**N,N-Dimethyl-5-aminovaleric acid**

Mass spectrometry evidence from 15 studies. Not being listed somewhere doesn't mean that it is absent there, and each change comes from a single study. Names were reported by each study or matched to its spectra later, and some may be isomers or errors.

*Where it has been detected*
* blood plasma (Homo sapiens) [5 studies]
* colon contents (Mus musculus) [2 studies]
* cecal contents (Mus musculus) [2 studies]
* MDCK cells (Canis lupus familiaris) [1 study]
* blood serum (Homo sapiens) [1 study]
* blood serum (Homo sapiens with Plasmodium falciparum) [1 study]
* urine (Homo sapiens) [1 study]
* feces (Homo sapiens) [1 study]
* cecum (Mus musculus with Escherichia coli) [1 study]
* cecum (Mus musculus) [1 study]
* mid small intestine contents (Mus musculus) [1 study]
* distal small intestine contents (Mus musculus) [1 study]
* rumen fluid (Ovis aries) [1 study]
* feces (microbial community with Homo sapiens) [1 study]

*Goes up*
* week 2 vs week 1 after diagnosis, in stool of people with primary Clostridioides difficile infection: 2.8x (n=46)
* week 4 vs week 1 after diagnosis, in stool of people with primary Clostridioides difficile infection: 7.1x (n=36)
* Exoc5 knockdown vs control, in canine MDCK kidney cells: 2.5x (n=6)